**Proteome of wild-type Escherichia coli MG1655 in mid-log growth in LB [1-364 of 1823]**

Whole-cell protein extracts were made from wild-type Escherichia coli K-12 strain MG1655 grown in rich LB medium at 37 °C and harvested in mid-exponential phase. The strain served as the parental control in a study of the CP4-57 cryptic prophage and the tmRNA gene ssrA, which together bear on how stalled ribosomes are rescued.

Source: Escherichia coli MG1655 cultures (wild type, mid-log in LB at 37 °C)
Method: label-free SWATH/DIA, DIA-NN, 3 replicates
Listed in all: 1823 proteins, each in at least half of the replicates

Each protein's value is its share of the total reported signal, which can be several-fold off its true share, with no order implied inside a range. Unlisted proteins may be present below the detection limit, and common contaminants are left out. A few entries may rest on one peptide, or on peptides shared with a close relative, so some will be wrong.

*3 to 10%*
acpP; rplL; tufA/tufB.

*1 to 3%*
cspC; cspE; gapA; hupA; ompA; rplA; rplD; rplE; rplF; rplJ; rplU; rplV; rplX; rpsA; rpsC; rpsJ; rpsQ; rpsR.

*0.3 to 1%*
aceE; atpA; crr; dnaK; eno; fusA; groEL; groES; hns; hupB; lpdA; pgk; ppa; rplB; rplC; rplI; rplK; rplM; rplN; rplO; rplP; rplQ; rplR; rplS; rplT; rpmB; rpmD; rpmG.
rpmJ; rpoA; rpoB; rpsB; rpsD; rpsE; rpsF; rpsG; rpsH; rpsI; rpsK; rpsL; rpsM; rpsN; rpsO; rpsP; rpsT; rpsU; sodB; talB; tig; tnaA; tsf; yhhX.

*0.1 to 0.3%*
accB; accC; aceA; aceF; ackA; acnB; adk; ahpC; asnS; atpD; btsT; cspA; cspG/cspA; cydA; cysK; dapD; fabA; fabB; fabG; fabI; fabZ; fbaA; fkpA; frr; gatC; gatY; gatZ; gcvH.
glpD; glpK; glyS; gnd; gpmA; gpt; grpE; guaB; htpG; icd; infB; lpp; lysS/lysU; malE; maoP; mdh; minD; mreB; nanA; ndk; ompC; oppA; pal; pfkA; pflB; pnp; ptsI; purA.
pykF; pyrG; rbsB; rhlE; ridA; rplY; rpmC; rpmE; rpmF; rpmH; rpmI; rpoC; rpsS; secB; skp; slyD; sodA; sucB; sucC; sucD; tktA; tpx; treB; trxA; upp.

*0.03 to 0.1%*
accA; accD; acrA; adhE; ahpF; alaS; aldA; apt; arcA; aroG; aroK; asd; aspA; aspC; aspS; atpE; atpF; atpG; atpH; bamA; bamD; bcp; bipA; borD; clpB; clpP; clpX; crl.
crp; cyoA; cyoB; cysS; dapA; dcrB; deaD; def; deoD; dksA; dnaJ; dps; dsbA; eda; efp; elbB; erpA; ettA; fabD; fabF; fabH; fbp; ffh; fis; fklB; folC; fruK; ftnA.
ftsH; ftsZ; fumA; fur; galF; galU; gatA; gatB; gatD; gcvP; gcvT; glf; glmM; glmS; glnA; glnB; glnS; glpF; glpQ; glpT; gltA; gltX; glyA; glyQ; gmhA; gpmI; grcA; greA.
grxC; grxD; guaA; gyrA; gyrB; hemB; hemL; hflC; hldD; hpt; hslU; hslV; ibpA; ihfA; ileS; infA; infC; iscS; iscU; kbl; lacZ; leuS; lipA; lon; lrp; lysU; malK; malM.
malP; manX; metK; mglB; murA; nagB; nagE; nanE; ndh; nrdA; nuoA; nuoB; nuoC; nuoF; nuoG; nusA; nusB; nusG; ompF; ompT; osmE; pckA; pdxB; pepD; pepN; pgi; pgl; pheT.
potD; ppiB; prfB; prfC; prlC; proQ; proS; prs; pta; ptsG; purB; pykA; raiA; rapA; rbfA; rdgC; recA; rfbA; rfbB; rfbD; rhlB; rho; rimM; rnb; rpiA; rplW; rpmA; rpoD.
rpoZ; sdaA/sdaB/tdcG; sdhA; sdhB; secD; secY; seqA; serS; slyB; speA; srlB; srlD; ssb; sspA; stpA; sucA; talA/talB; thrC; thrS; tolC; tpiA; treC; trkG/clpB; trmB; trxB; tsx; udp; valS.
wzzB; yajC; yajG; yajQ; ybeZ; ychF; yebC; yfbU; yggX; yhbY; yibN; yqhD; zapB; zwf.

Ribosomal proteins of both subunits, elongation factors Tu, G and Ts, and acyl carrier protein dominate the most abundant rows, as expected for fast-growing cells. Glycolytic enzymes (GapA, enolase), the GroEL–GroES chaperonin, trigger factor and the outer membrane protein OmpA are also among the top rows.